Title: Mus musculus Ggh (Gamma-glutamyl hydrolase)

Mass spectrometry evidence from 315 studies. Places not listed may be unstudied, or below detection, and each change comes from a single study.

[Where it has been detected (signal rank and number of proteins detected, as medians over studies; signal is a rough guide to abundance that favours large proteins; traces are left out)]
- saliva — rank 33 of 2700 (1 study)
- seminal vesicle fluid — rank 74 of 530 (2 studies, 31 to 120)
- feces — rank 110 of 990 (1 study)
- feces (microbial community with Mus musculus) — rank 100 of 680 (3 studies, 67 to 360)
- oral lavage — rank 58 of 200 (1 study)
- sublingual gland — rank 340 of 3900 (1 study)
- pancreas — rank 400 of 4800 (4 studies, 260 to 610)
- tear fluid — rank 210 of 1300 (2 studies, 92 to 340)
- peritoneal mast cells — rank 410 of 4700 (1 study)
- submandibular gland — rank 390 of 3900 (1 study)
- cerebrospinal fluid — rank 220 of 900 (8 studies, middle half 200 to 330)
- reprogrammed hepatocytes — rank 460 of 3800 (1 study)
- blood myeloid cells — rank 710 of 6000 (1 study)
- distal colon — rank 740 of 6000 (1 study)
- ascites — rank 380 of 1500 (2 studies, 320 to 440)
- colon epithelial cells — rank 810 of 5800 (4 studies, 510 to 2200)
- blood serum — rank 320 of 840 (3 studies, 180 to 400)
- blood plasma — rank 320 of 840 (9 studies, middle half 270 to 340)
- Hoxb8-derived macrophages — rank 810 of 5100 (2 studies, 600 to 1000)
- bone marrow-derived dendritic cells (Mus musculus with Murine coronavirus) — rank 570 of 2600 (1 study)
- urine — rank 310 of 640 (3 studies, 240 to 380)
- colon enterocytes — rank 480 of 1500 (1 study)
- forepaw — rank 760 of 3500 (1 study)
- bone marrow-derived macrophages (Mus musculus with Mycobacterium avium) — rank 620 of 2100 (1 study)
- macrophages — rank 990 of 5500 (2 studies, 880 to 1100)
- intestinal epithelial cells — rank 1200 of 7300 (1 study)
- colon epithelium (Mus musculus with Citrobacter rodentium) — rank 1100 of 6300 (1 study)
- intestine — rank 1300 of 7600 (3 studies, 620 to 2800)
- bone marrow neutrophils — rank 1000 of 4100 (2 studies, 730 to 1300)
- MIN6 cells — rank 1200 of 5600 (2 studies, 840 to 1500)
- bone marrow-derived dendritic cells — rank 860 of 2900 (2 studies, 540 to 1200)
- fetal liver HSPCs — rank 1000 of 3800 (1 study)
- pancreatic epithelial cells — rank 1200 of 5400 (1 study)
- paw skin — rank 1400 of 6900 (2 studies)
- blood basophils — rank 1000 of 3700 (1 study)
- spleen T cells — rank 980 of 3300 (1 study)
- skin — rank 900 of 2600 (4 studies, 570 to 1300)
- sperm — rank 1200 of 4200 (3 studies, 810 to 1200)
- bone marrow monocytes — rank 1100 of 4100 (1 study)
- bronchoalveolar lavage fluid — rank 770 of 1900 (2 studies, 430 to 1100)
- large intestine — rank 1600 of 7300 (1 study)
- mast cells — rank 1500 of 6600 (1 study)
- bone marrow inflammatory monocytes — rank 1500 of 6700 (1 study)
- liver sinusoidal endothelial cells — rank 1500 of 6500 (1 study)
- back skin — rank 1200 of 3600 (1 study)
- preosteoclasts — rank 1400 of 5600 (1 study)
- γδT17 cells — rank 1500 of 6100 (1 study)
- intestinal crypts — rank 1200 of 4100 (1 study)
- skin fibroblasts — rank 1400 of 5400 (1 study)
- intestinal organoids — rank 1400 of 5300 (2 studies, 1200 to 1700)
- spinal cord stem cell cultures — rank 1400 of 4900 (1 study)
- Hoxb8-derived neutrophils — rank 1300 of 3900 (1 study)
- cortical thymic epithelial cells — rank 1100 of 2900 (1 study)
- immortalized bone marrow-derived macrophages — rank 1300 of 3500 (3 studies, 670 to 1500)
- natural killer cells — rank 1500 of 4600 (2 studies, 1100 to 1900)
- AML cells — rank 1700 of 5600 (1 study)
- synovial fluid — rank 1000 of 2000 (1 study)
- cortico-hippocampal neurons — rank 1500 of 3800 (1 study)
- lineage-negative bone marrow cells — rank 1500 of 4000 (1 study)
- bone marrow-derived macrophages — rank 1400 of 3600 (13 studies, middle half 810 to 2200)
- lung neutrophils — rank 1500 of 4000 (2 studies, 750 to 2300)
- forearm bone — rank 2000 of 6400 (1 study)
- pelvis — rank 2000 of 6100 (1 study)
- pancreatic islets — rank 2200 of 7200 (4 studies, 1400 to 2700)
- colonic mucus — rank 1000 of 1500 (1 study)
- cultured microglia — rank 2200 of 7000 (1 study)
- femur — rank 2100 of 6200 (1 study)
- stomach — rank 2300 of 7700 (3 studies, 1400 to 2900)
- cecal contents (microbial community with Mus musculus) — rank 1100 of 1800 (1 study)
- Hoxb8 progenitor cells — rank 1900 of 4800 (1 study)
- colon absorptive progenitor cells — rank 1100 of 1600 (1 study)
- calvaria — rank 1900 of 4600 (1 study)
- B16 cells — rank 2100 of 5600 (1 study)
- leukemia stem cells — rank 2200 of 6100 (2 studies, 850 to 3600)
- monocytic MDSCs — rank 1200 of 1900 (1 study)
- cortical cultures (Mus musculus with Human alphaherpesvirus 1) — rank 1800 of 4100 (1 study)
- podocytes — rank 2500 of 7400 (1 study)
- preMegE bone marrow progenitors — rank 1900 of 4200 (1 study)
- thymus — rank 2600 of 7900 (2 studies, 2200 to 3000)
- hepatoma cells — rank 2700 of 8600 (1 study)
- EpH4 cells — rank 1300 of 1800 (1 study)
- dorsal root ganglion macrophages — rank 1300 of 1900 (1 study)
- astrocytes — rank 2500 of 6800 (2 studies, 1400 to 3600)
- renal proximal tubule cells — rank 1400 of 2000 (1 study)
- ear dermis — rank 1400 of 2000 (1 study)
- liver endothelial cells — rank 2000 of 4100 (1 study)
- cortical cultures — rank 2100 of 4200 (1 study)
- blood progenitor cells — rank 2900 of 8300 (1 study)
- colon — rank 2000 of 3700 (10 studies, middle half 730 to 2100)
- fibroblasts — rank 2900 of 7900 (1 study)
- CD8+ T cells — rank 2600 of 6600 (11 studies, middle half 1800 to 3700)
- Ba/F3 cells — rank 2400 of 5300 (2 studies, 1400 to 3400)
- alveolar macrophages — rank 2100 of 4000 (1 study)
- circle of Willis — rank 2100 of 4000 (1 study)
- peritoneal exudate cells — rank 2300 of 4700 (1 study)
- spleen — rank 3000 of 8100 (7 studies, 2000 to 6400)
- microglia — rank 2600 of 6000 (7 studies, 1500 to 4600)
- testis — rank 2900 of 7200 (5 studies, 760 to 4600)
- cortical neurons — rank 2800 of 6500 (4 studies, 2400 to 4500)
- epididymal white adipose tissue — rank 2600 of 5900 (2 studies, 2400 to 2900)
- Th2 cells — rank 2900 of 7100 (1 study)
- spinal cord neural stem cells — rank 2600 of 5400 (1 study)
- Paneth cells (Mus musculus with Salmonella enterica) — rank 2400 of 4600 (1 study)
- splenic red pulp macrophages — rank 2900 of 6400 (1 study)
- T cells — rank 2900 of 6100 (3 studies, 2800 to 3000)
- round spermatids — rank 2900 of 6100 (2 studies, 2700 to 3100)
- spermatogonia — rank 3200 of 7300 (1 study)
- Paneth cells — rank 2500 of 4600 (1 study)
- proximal colon — rank 3000 of 5900 (1 study)
- peritoneal macrophages — rank 3200 of 6800 (1 study)
- NIH-3T3 cells — rank 2700 of 4900 (1 study)
- muscle — rank 2300 of 3500 (1 study)
- cortex — rank 3200 of 6700 (1 study)
- jejunum — rank 3500 of 7600 (2 studies, 1800 to 5100)
- nucleus pulposus — rank 2600 of 4300 (1 study)
- Hepa 1-6 cells — rank 3100 of 6100 (2 studies, 2500 to 3800)
- embryonic fibroblasts — rank 3600 of 8200 (5 studies, 1600 to 5700)
- cytotoxic T cells — rank 3200 of 6400 (4 studies, 3100 to 3500)
- visceral adipose tissue — rank 3200 of 6300 (2 studies, 2300 to 4100)
- hepatocytes — rank 3100 of 5900 (2 studies, 1400 to 4800)
- iKras PDAC cells — rank 2900 of 5100 (1 study)
- preCFU-E bone marrow progenitors — rank 2700 of 4400 (1 study)
- calvarial osteoblasts — rank 2900 of 4800 (1 study)
- IMG microglial cells — rank 3600 of 7700 (2 studies, 3200 to 4100)
- activated splenocytes — rank 2900 of 5000 (1 study)
- CD4+ T cells — rank 3500 of 6600 (6 studies, 2300 to 5200)
- hematopoietic progenitor cells — rank 3500 of 6600 (1 study)
- naive CD8+ T cells — rank 3000 of 4700 (2 studies, 2900 to 3000)
- brain — rank 3700 of 6900 (5 studies, 1000 to 6600)
- lung tumor — rank 3300 of 5500 (1 study)
- subcutaneous adipose tissue — rank 4200 of 8700 (1 study)
- small intestine — rank 3800 of 6900 (1 study)
- subcutaneous white adipose tissue — rank 3600 of 6100 (3 studies, 2500 to 3900)
- neuroblastoma tumor — rank 4200 of 8200 (2 studies, 3100 to 5200)
- C2C12 cells — rank 4000 of 7200 (1 study)
- gonadal adipose tissue — rank 3800 of 6400 (1 study)
- bone marrow — rank 3800 of 6200 (3 studies, 990 to 4100)
- spermatocytes — rank 4000 of 7000 (1 study)
- hippocampus — rank 3900 of 6700 (2 studies, 3400 to 4500)
- AML12 cells — rank 3600 of 5600 (2 studies, 2100 to 5100)
- cortical astrocytes — rank 3900 of 6500 (1 study)
- pericytes — rank 3400 of 5000 (1 study)
- sciatic nerve — rank 4000 of 6700 (2 studies, 3800 to 4200)
- kidney tubules — rank 4000 of 6600 (1 study)
- brown adipose tissue — rank 3800 of 6000 (3 studies, 3200 to 4700)
- B16-F10 cells — rank 4300 of 7400 (1 study)
- muscle stem cells — rank 4100 of 6900 (1 study)
- spinal cord macrophages — rank 4600 of 8400 (1 study)
- ovary — rank 3800 of 5900 (1 study)
- neural stem cells — rank 4000 of 6500 (2 studies, 2000 to 6000)
- lung — rank 4100 of 6600 (5 studies, 1900 to 5400)
- liver — rank 4200 of 7000 (22 studies, middle half 3400 to 4600)
- adipose tissue — rank 4100 of 6500 (1 study)
- embryonic stem cells — rank 4400 of 7200 (5 studies, 2900 to 4500)
- kidney — rank 4400 of 7400 (6 studies, 3300 to 6700)
- dorsal root ganglion — rank 4600 of 7600 (2 studies, 2500 to 6700)
- skeletal muscle — rank 4600 of 7500 (2 studies, 4500 to 4700)
- primary myoblasts — rank 4100 of 6000 (1 study)
- mammary xenograft tumor (Homo sapiens with Mus musculus) — rank 4900 of 8100 (1 study)
- glomeruli — rank 5300 of 9700 (1 study)
- glomerulus — rank 4700 of 7400 (2 studies, 3500 to 5800)
- embryo head — rank 4700 of 7400 (1 study)
- MH22a cells — rank 4400 of 6300 (1 study)
- cerebral cortex — rank 4500 of 6800 (1 study)
- brain endothelial cells — rank 4800 of 7200 (1 study)
- lymph node T cells — rank 4800 of 7000 (1 study)
- gonadal white adipocytes — rank 5000 of 7600 (1 study)
- primary neurons — rank 5900 of 9200 (1 study)
- kidney glomerulus — rank 5800 of 8800 (1 study)

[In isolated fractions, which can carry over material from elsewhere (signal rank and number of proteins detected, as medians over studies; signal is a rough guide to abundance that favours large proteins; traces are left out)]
- 8661 pancreatic cancer cells, culture medium — rank 44 of 2600 (1 study)
- 9091 pancreatic cancer cells, culture medium — rank 140 of 2700 (1 study)
- reprogrammed hepatocytes, culture medium — rank 160 of 1700 (1 study)
- pancreas, peptide fraction (molecular weight cut-off filtrate) — rank 95 of 470 (1 study)
- mast cells, secretome — rank 88 of 340 (1 study)
- bone marrow, membranes — rank 640 of 8500 (1 study)
- cancer-associated fibroblasts, culture medium — rank 420 of 3400 (1 study)
- astrocytes, culture medium — rank 420 of 3400 (1 study)
- embryonic fibroblasts, culture medium — rank 350 of 2300 (2 studies, 200 to 500)
- cortical cultures, culture medium — rank 460 of 2500 (1 study)
- pancreatic cancer cells, culture medium — rank 570 of 2800 (1 study)
- bone marrow, cytoplasm — rank 970 of 7300 (1 study)
- brain endothelial cells, culture medium — rank 590 of 2000 (1 study)
- pancreas, soluble fraction — rank 1000 of 4000 (1 study)

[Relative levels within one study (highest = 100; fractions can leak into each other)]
- cultured microglia 100, microglia 3, BV-2 cells 2
- large intestine 100, stomach 76, subcutaneous white adipose tissue 59, gonadal adipose tissue 52, down to spleen 27
- paw skin 100, sciatic nerve 19, dorsal root ganglion 11, dorsal spinal cord 9
- fractions of 4T1 cells: small extracellular vesicles 100, motile vesicles 87, 2800 g pellet 32, blebbisomes 24, down to large extracellular vesicles 18

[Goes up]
- amniotic fluid of mouse fetuses | day 15 vs day 13 | 2.7× (n=3)
- whole aorta of Srf-floxed mice treated with tamoxifen | smooth muscle Srf knockout vs Cre-negative control | 2× (n=6)
- mouse Ba/F3 cells expressing FLT3-ITD with the insertion in the juxtamembrane domain | quizartinib (24 h) vs untreated | 1.7× (n=4)
- C2C12 mouse myoblast cells | Zbed6 knockout vs wild type | 1.8×
- conditioned serum-free medium of differentiated C2C12 myotubes | insulin (10 nM, 6 h) vs untreated | 1.9× (n=5)
- mouse embryonic fibroblasts and early iPSC colonies during reprogramming with Yamanaka factors | day 3 vs day 0 of reprogramming, wild-type | 5.7× (n=3)
- mouse embryonic fibroblasts and early iPSC colonies during reprogramming with Yamanaka factors | day 3 vs day 0 of reprogramming, CYLD-deficient | 4.4× (n=3)
- mouse CCE embryonic stem cells | Lsd1 knockout vs wild type | 1.4× (n=4)
- neutrophils differentiated from mouse Hoxb8 cells for 4 days vs mouse Hoxb8 cell-derived progenitors, before differentiation | day 4 neutrophils vs day 0 progenitors, control cells | 1.8× (n=3)
- mini-gut organoids grown from mouse Lgr5+ intestinal stem cells in Matrigel | differentiated enterocyte-like state (Wnt inhibition with IWP-2) vs crypt-like state (Wnt stimulation with CHIR99021) | 2× (n=3)
- culture medium of mini-gut organoids grown from mouse Lgr5+ intestinal stem cells | differentiated enterocyte-like state (Wnt inhibition with IWP-2) vs crypt-like state (Wnt stimulation with CHIR99021) | 1.6× (n=2)
- mini-gut organoids grown in Matrigel from mouse Lgr5+ intestinal stem cells | differentiated (Wnt inhibition, IWP-2) vs crypt-like (Wnt stimulation, CHIR99021) | 2× (n=3)
- kidney lysosomal fractions of mice | AEP knockout vs wild type | quantified only in AEP knockout (n=3)
- pancreatic islets of female mice | beta-cell Vps41 knockout vs floxed control | 2× (n=3)
- sorted male germ cells from mouse testis | zygotene vs leptotene spermatocytes | 3.1× (n=3)
- sorted male germ cells from mouse testis | early pachytene vs zygotene spermatocytes | 2.7× (n=3)

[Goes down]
- secreted proteins in concentrated culture supernatant of mouse 9091 pancreatic cancer cells | trametinib plus nintedanib (3 days) vs untreated | 2.7× (n=3)
- secreted proteins in concentrated culture supernatant of mouse 9091 pancreatic cancer cells | trametinib plus nintedanib (7 days) vs untreated | 2× (n=3)
- FACS-sorted blood progenitor cells from mice | GATA-2 -77 enhancer mutant vs wild type | 1.8× (n=3)
- Ly6C-high CD11b-low monocytes (homeostatic osteoclast precursors) sorted from bone marrow of mice | chronic inflammation vs control, in CD11b-low precursors | 1.6× (n=4)
- flow-sorted bone marrow neutrophils of adult mice | Candida albicans infection (5 days) vs PBS injection | 2.1× (n=3)
- brain of C57BL/6J mice | 4 weeks vs 1 week of age | 2× (n=9)
- bronchoalveolar lavage fluid of mice | LPS (48 h) vs unchallenged, mannose receptor knockout mice | 1.7×
- primary CD4+ T cells from mice transduced with an empty vector | CD3/CD28 activation for 48 h vs non-stimulated, empty vector | 1.5× (n=4)
- CD8+ T cells from wild-type mice | CD3/CD28 stimulation for 48 h vs not stimulated, Foxk1 knockout | 4.3× (n=4)
- isolated colonic epithelial cells of mice | Citrobacter rodentium infection (14 days) vs uninfected, in Dhps floxed mice | 3.6× (n=4)
- EpCAM+ colonic epithelial cells sorted from distal colon of C57BL/6 mice | wild-type C. rodentium-attached cells (6 dpi) vs uninfected | 3.5× (n=3)
- EpCAM+ colonic epithelial cells sorted from distal colon of C57BL/6 mice | CRM12 C. rodentium-attached cells (6 dpi) vs uninfected | 2.6× (n=3)
- mouse embryonic fibroblasts and early iPSC colonies during reprogramming with Yamanaka factors | CYLD-deficient vs wild-type, day 4 of reprogramming | 1.7× (n=3)
- mouse embryonic stem cells (E14TG2a) differentiated towards epiblast-like cells | 48 h of epiblast-like cell induction vs untreated | 2.1× (n=4)
- mouse embryonic stem cells (E14TG2a) differentiated towards epiblast-like cells | 72 h of epiblast-like cell induction vs untreated | 3.1× (n=4)
- mouse CCE embryonic stem cells | wild-type LSD1 rescue vs Lsd1 knockout | 1.5× (n=4)
- medium conditioned for 24 h by gonadal white adipose tissue adipocytes from high-fat-diet-fed mice | medium from Atg7 knockout adipocytes vs medium from wild type adipocytes, both on high-fat diet | 2.2× (n=4)
- Hoxb8-derived mouse macrophages | Borcs7 knockout vs vector control | 1.6× (n=8)
- immortalized bone-marrow-derived macrophages from mice | Pam3CSK4 priming then transfected lipid IVa vs untreated | 2.3× (n=3)
- intestinal epithelial cells isolated from the colon of mice | wild-type Citrobacter rodentium infection vs uninfected | 3× (n=2)
- leukemia stem cell-enriched GFP+Kit+ bone marrow cells from mice transplanted with LSK cells transduced with an oncogene | AML1-ETO-driven vs MLL-AF9-driven leukemia | 2.9× (n=4)
- Lin-negative leukemia stem cells sorted from spleens of leukemic mice | Slc6a6 (TauT) knockout vs wild type | 1.5× (n=5)
- mitochondria isolated from liver of adult C3H/HeJ mice | DEN-induced tumor vs saline-treated liver | 2.9× (n=8)
- liver of mice fed a choline-deficient, L-amino acid-defined, high-fat diet | CGI-58 ASO vs control ASO, both on CDAHFD | 1.6× (n=6)
- liver of C57BL/6J mice | 4 weeks vs 1 week of age | 2.2× (n=10)
- livers of adult female mice after 24 h fasting | hepatocyte Tsc1 knockout vs wild type | 1.5× (n=4)
- livers of adult female mice after 24 h fasting | hepatocyte Tsc1 knockout with RagA GTP vs wild type | 1.3× (n=4)
- cytoplasmic fraction of livers from 3-month-old C57BL/6 mice | hepatocyte Atg7 knockout with p62 S351A vs control | 1.8×
- small extracellular vesicles secreted by mouse MIN6 beta cells | EVs from cytokine-treated cells vs EVs from untreated cells | quantified only in control EVs (n=3)
- conditioned medium of cultured pancreatic cancer cells derived from KPCP mouse tumors | BB94 vs DMSO | 2.1× (n=3)
- cultured NG2-positive pericytes from mouse skin | siRNA knockdown vs negative control siRNA | 2.3× (n=3)
- primary hepatocytes isolated from liver of adult male C57BL/6NTac mice and 2D-cultured vs liver of adult male C57BL/6NTac mice | 24 h 2D culture of primary hepatocytes vs whole liver | 8.1× (n=8)

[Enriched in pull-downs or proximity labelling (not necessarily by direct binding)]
- anti-HA pull-downs from immortalized mouse embryonic fibroblasts | LysoTag lysosome IP vs mock IP, wild-type VPS35 | 48× (n=6)
- anti-HA pull-downs from immortalized mouse embryonic fibroblasts | LysoTag lysosome IP vs mock IP, VPS35 D620N | 67× (n=6)
- anti-HA pull-downs from homozygous VPS35 D620N knock-in mouse embryonic fibroblasts | LysoTag lysosome IP vs mock IP | 20× (n=6)
- lysosome immunoprecipitates from liver of adult mice | LysoTag (L+) lysosome IP vs control (L-) IP | 74× (n=3)
- anti-HA lysosome immunoprecipitates from mouse Neuro-2a neuroblastoma cells | TMEM192-3xHA anti-HA LysoIP vs untagged background, cells expressing human APOE4 | 2700× (n=3)

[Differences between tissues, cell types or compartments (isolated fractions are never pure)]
- extracellular vesicles from mouse 4T1 breast cancer cells | MoVes vs large EVs | 4.2× higher (n=3)
- Mus musculus | distal vs proximal colon epithelium | 38× higher (n=4)
- Mus musculus | sorted mast cells vs total peritoneal exudate cells | 13× higher (n=6)
- Mus musculus | preCFU-E vs preMegE, both wild type | 2.2× lower (n=3)